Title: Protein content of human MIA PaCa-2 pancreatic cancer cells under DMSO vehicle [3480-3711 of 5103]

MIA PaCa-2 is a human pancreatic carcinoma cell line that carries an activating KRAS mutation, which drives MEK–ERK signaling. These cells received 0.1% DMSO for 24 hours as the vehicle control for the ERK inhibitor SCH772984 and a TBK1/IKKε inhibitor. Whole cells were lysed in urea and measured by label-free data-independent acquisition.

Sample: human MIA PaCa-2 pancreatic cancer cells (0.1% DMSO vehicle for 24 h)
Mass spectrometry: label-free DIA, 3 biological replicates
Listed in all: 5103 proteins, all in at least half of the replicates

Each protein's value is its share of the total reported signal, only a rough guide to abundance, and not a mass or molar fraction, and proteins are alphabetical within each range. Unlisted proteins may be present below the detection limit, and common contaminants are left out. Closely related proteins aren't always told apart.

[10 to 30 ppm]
gene	protein_name
ABRAXAS2	BRISC complex subunit Abraxas 2
ACP2	Lysosomal acid phosphatase
AFG2A	ATPase family gene 2 protein homolog A
AKAP9	A-kinase anchor protein 9
AKR1B15	Aldo-keto reductase family 1 member B15
ALDH5A1	Succinate-semialdehyde dehydrogenase, mitochondrial
ALG1	Chitobiosyldiphosphodolichol beta-mannosyltransferase
APIP	Methylthioribulose-1-phosphate dehydratase
ARHGAP12	Rho GTPase-activating protein 12
ARHGAP17	Rho GTPase-activating protein 17
ARHGEF7	Rho guanine nucleotide exchange factor 7
ARRB2	Beta-arrestin-2
ATP6AP2	Renin receptor
BAZ2A	Bromodomain adjacent to zinc finger domain protein 2A
BCR	Breakpoint cluster region protein
BPTF	Nucleosome-remodeling factor subunit BPTF
BRCC3	Lys-63-specific deubiquitinase BRCC36
C6orf120	UPF0669 protein C6orf120
C9orf78	Splicing factor C9orf78
CAMLG	Guided entry of tail-anchored proteins factor CAMLG
CASK	Peripheral plasma membrane protein CASK
CASP3	Caspase-3
CEP131	Centrosomal protein of 131 kDa
CHD8	Chromodomain-helicase-DNA-binding protein 8
CIAO2B	Cytosolic iron-sulfur assembly component 2B
CLDN11	Claudin-11
CNOT10	CCR4-NOT transcription complex subunit 10
COL18A1	Collagen alpha-1(XVIII) chain
COQ8B	Atypical kinase COQ8B, mitochondrial
COX11	Cytochrome c oxidase assembly protein COX11, mitochondrial
CREBBP	CREB-binding protein
CREG1	Protein CREG1
CRLF3	Cytokine receptor-like factor 3
CTNNAL1	Alpha-catulin
CUSTOS	Protein CUSTOS
CUX1	Homeobox protein cut-like 1
CXXC1	CXXC-type zinc finger protein 1
DBR1	Lariat debranching enzyme
DCPS	m7GpppX diphosphatase
DEGS1	Sphingolipid delta(4)-desaturase DES1
DESI1	Desumoylating isopeptidase 1
DIAPH3	Protein diaphanous homolog 3
DUSP12	Dual specificity protein phosphatase 12
EHBP1	EH domain-binding protein 1
EMC3	ER membrane protein complex subunit 3
ENTPD6	Ectonucleoside triphosphate diphosphohydrolase 6
EPB41	Protein 4.1
EPN1	Epsin-1
EPS8L2	Epidermal growth factor receptor kinase substrate 8-like protein 2
ERCC6	DNA excision repair protein ERCC-6
ETNK1	Ethanolamine kinase 1
EXOC1	Exocyst complex component 1
EZH2	Histone-lysine N-methyltransferase EZH2
FAR1	Fatty acyl-CoA reductase 1
FBXL20	F-box/LRR-repeat protein 20
FBXL6	F-box/LRR-repeat protein 6
FBXO30	F-box only protein 30
FHOD1	FH1/FH2 domain-containing protein 1
FLVCR1	Choline/ethanolamine transporter FLVCR1
FSAF1	40S small subunit processome assembly factor 1
FYTTD1	UAP56-interacting factor
GATC	Glutamyl-tRNA(Gln) amidotransferase subunit C, mitochondrial
GEMIN8	Gem-associated protein 8
GGA2	ADP-ribosylation factor-binding protein GGA2
GID8	Glucose-induced degradation protein 8 homolog
GINS2	DNA replication complex GINS protein PSF2
GNB1L	Guanine nucleotide-binding protein subunit beta-like protein 1
GPATCH8	G patch domain-containing protein 8
GPRIN1	G protein-regulated inducer of neurite outgrowth 1
GPX1	Glutathione peroxidase 1
HACL1	2-hydroxyacyl-CoA lyase 1
HEBP2	Heme-binding protein 2
HMGCL	Hydroxymethylglutaryl-CoA lyase, mitochondrial
HMGCS1	Hydroxymethylglutaryl-CoA synthase, cytoplasmic
HSP90AA4P	Putative heat shock protein HSP 90-alpha A4
IFITM3	Interferon-induced transmembrane protein 3
IFT27	Intraflagellar transport protein 27 homolog
INO80E	INO80 complex subunit E
INTS2	Integrator complex subunit 2
INTS4	Integrator complex subunit 4
IRS1	Insulin receptor substrate 1
ISCU	Iron-sulfur cluster assembly enzyme ISCU
ITGAV	Integrin alpha-V
JUND	Transcription factor JunD
KCT2	Keratinocyte-associated transmembrane protein 2
KIF18B	Kinesin-like protein KIF18B
KIRREL1	Kin of IRRE-like protein 1
KLC2	Kinesin light chain 2
KMT2A	Histone-lysine N-methyltransferase 2A
L1RE1	LINE-1 retrotransposable element ORF1 protein
LAMTOR5	Ragulator complex protein LAMTOR5
LEMD2	LEM domain-containing protein 2
LEMD3	Inner nuclear membrane protein Man1
LIG1	DNA ligase 1
LIMS1	LIM and senescent cell antigen-like-containing domain protein 1
LRIF1	Ligand-dependent nuclear receptor-interacting factor 1
LTV1	Protein LTV1 homolog
MAP2K1	Dual specificity mitogen-activated protein kinase kinase 1
MAPK9	Mitogen-activated protein kinase 9
MARCKS	Myristoylated alanine-rich C-kinase substrate
MCL1	Induced myeloid leukemia cell differentiation protein Mcl-1
MED25	Mediator of RNA polymerase II transcription subunit 25
MIA2	Melanoma inhibitory activity protein 2
MICU2	Calcium uptake protein 2, mitochondrial
MLPH	Melanophilin
MPDU1	Mannose-P-dolichol utilization defect 1 protein
MPV17L2	Mpv17-like protein 2
MRPL28	Large ribosomal subunit protein bL28m
MRPL57	Large ribosomal subunit protein mL63
MUL1	Mitochondrial ubiquitin ligase activator of NFKB 1
MVB12A	Multivesicular body subunit 12A
MYEF2	Myelin expression factor 2
MZT2B/MZT2A	Mitotic-spindle organizing protein 2B
NAA35	N-alpha-acetyltransferase 35, NatC auxiliary subunit
NARS2	Asparaginyl-tRNA synthetase
NBAS	NBAS subunit of NRZ tethering complex
NCAPG2	Condensin-2 complex subunit G2
NCOR1	Nuclear receptor corepressor 1
NDE1	Nuclear distribution protein nudE homolog 1
NFIX	Nuclear factor 1 X-type
NFKB1	Nuclear factor NF-kappa-B p105 subunit
NFYB	Nuclear transcription factor Y subunit beta
NFYC	Nuclear transcription factor Y subunit gamma
NISCH	Nischarin
NOA1	Nitric oxide-associated protein 1
NSMCE4A	Non-structural maintenance of chromosomes element 4 homolog A
NUBPL	Iron-sulfur cluster transfer protein NUBPL
NUDT16L1	Tudor-interacting repair regulator protein
ORC5	Origin recognition complex subunit 5
PDCD4	Programmed cell death protein 4
PDSS2	All trans-polyprenyl-diphosphate synthase PDSS2
PGM2	Phosphopentomutase
PHF14	PHD finger protein 14
PHF3	PHD finger protein 3
PHKB	Phosphorylase b kinase regulatory subunit beta
PHYH	Phytanoyl-CoA dioxygenase, peroxisomal
PI4K2A	Phosphatidylinositol 4-kinase type 2-alpha
PIAS2	E3 SUMO-protein ligase PIAS2
PIH1D1	PIH1 domain-containing protein 1
PIK3R4	Phosphoinositide 3-kinase regulatory subunit 4
PIN4	Peptidyl-prolyl cis-trans isomerase NIMA-interacting 4
PITPNA	Phosphatidylinositol transfer protein alpha isoform
PLCG1	1-phosphatidylinositol 4,5-bisphosphate phosphodiesterase gamma-1
PML	Protein PML
PPIL2	RING-type E3 ubiquitin-protein ligase PPIL2
PPP1R21	Protein phosphatase 1 regulatory subunit 21
PPP3CB/PPP3CA	Serine/threonine-protein phosphatase 2B catalytic subunit beta isoform
PRC1	Protein regulator of cytokinesis 1
PRIM2	DNA primase large subunit
PRKACA	cAMP-dependent protein kinase catalytic subunit alpha
PTGR1	Prostaglandin reductase 1
PTPN2	Tyrosine-protein phosphatase non-receptor type 2
PTPRA	Receptor-type tyrosine-protein phosphatase alpha
PURA	Transcriptional activator protein Pur-alpha
RAB12	Ras-related protein Rab-12
RAB3D	Ras-related protein Rab-3D
RAB6B	Ras-related protein Rab-6B
RANBP9	Ran-binding protein 9
RBM6	RNA-binding protein 6
RBM7	RNA-binding protein 7
RFC1	Replication factor C subunit 1
RIMOC1	RAB7A-interacting MON1-CCZ1 complex subunit 1
RNF14	E3 ubiquitin-protein ligase RNF14
RNF7	RING-box protein 2
RPP40	Ribonuclease P protein subunit p40
RSRC1	Serine/Arginine-related protein 53
SAMHD1	Deoxynucleoside triphosphate triphosphohydrolase SAMHD1
SCD	Stearoyl-CoA desaturase
SCLY	Selenocysteine lyase
SCYL1	N-terminal kinase-like protein
SDC4	Syndecan-4
SDF2	Stromal cell-derived factor 2
SERPINA3	Alpha-1-antichymotrypsin
SFSWAP	Splicing factor, suppressor of white-apricot homolog
SFT2D1	Vesicle transport protein SFT2A
SH3GLB2	Endophilin-B2
SIL1	Nucleotide exchange factor SIL1
SLC25A29	Mitochondrial basic amino acids transporter
SLC38A10	Solute carrier family 38 member 10
SMAD4	Mothers against decapentaplegic homolog 4
SMG8	Nonsense-mediated mRNA decay factor SMG8
SMN1	Survival motor neuron protein
SNIP1	Smad nuclear-interacting protein 1
SQLE	Squalene monooxygenase
SRGAP2	SLIT-ROBO Rho GTPase-activating protein 2
STAM	Signal transducing adapter molecule 1
STEEP1	STING ER exit protein
SURF1	Surfeit locus protein 1
SYF2	Pre-mRNA-splicing factor SYF2
TAB1	TGF-beta-activated kinase 1 and MAP3K7-binding protein 1
TAP1	Antigen peptide transporter 1
TAPBP	Tapasin
TBC1D5	TBC1 domain family member 5
TGS1	Trimethylguanosine synthase
THADA	tRNA (32-2'-O)-methyltransferase regulator THADA
TMEM115	Transmembrane protein 115
TMEM160	Transmembrane protein 160
TMEM41A	Transmembrane protein 41A
TMF1	TATA element modulatory factor
TNFRSF10A	Tumor necrosis factor receptor superfamily member 10A
TNKS1BP1	182 kDa tankyrase-1-binding protein
TOP3A	DNA topoisomerase 3-alpha
TTC27	Tetratricopeptide repeat protein 27
TTI1	TELO2-interacting protein 1 homolog
TXN2	Thioredoxin, mitochondrial
UBE2H	Ubiquitin-conjugating enzyme E2 H
UBE2T	Ubiquitin-conjugating enzyme E2 T
UBL4A	Ubiquitin-like protein 4A
UBP1	Upstream-binding protein 1
UFSP2	Ufm1-specific protease 2
UIMC1	BRCA1-A complex subunit RAP80
UQCRB	Cytochrome b-c1 complex subunit 7
USP22	Ubiquitin carboxyl-terminal hydrolase 22
USP9X	Ubiquitin carboxyl-terminal hydrolase 9X
UTP11	Probable U3 small nucleolar RNA-associated protein 11
VAC14	Protein VAC14 homolog
VAV2	Guanine nucleotide exchange factor VAV2
VRK2	Serine/threonine-protein kinase VRK2
VWA8	von Willebrand factor A domain-containing protein 8
WARS2	Tryptophan--tRNA ligase, mitochondrial
WDFY1	WD repeat and FYVE domain-containing protein 1
WDR6	tRNA (34-2'-O)-methyltransferase regulator WDR6
WDR81	WD repeat-containing protein 81
YIF1A	Protein YIF1A
ZBTB33	Transcriptional regulator Kaiso
ZC3HAV1L	Zinc finger CCCH-type antiviral protein 1-like
ZCCHC17	Zinc finger CCHC domain-containing protein 17
ZFP91	E3 ubiquitin-protein ligase ZFP91
ZFPL1	Zinc finger protein-like 1
ZNF24	Zinc finger protein 24
ZNF579	Zinc finger protein 579
ZNF830	Zinc finger protein 830